**LOC100798741, Zinc finger ZPR1-type domain-containing protein in Glycine max**

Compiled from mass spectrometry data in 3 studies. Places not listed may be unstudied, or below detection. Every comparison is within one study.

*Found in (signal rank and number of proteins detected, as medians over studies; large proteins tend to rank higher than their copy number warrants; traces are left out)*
alternative protein food: #1600 of 4300 (1 study)
seed: #1700 of 3500 (1 study)
radicle: #1900 of 3100 (1 study)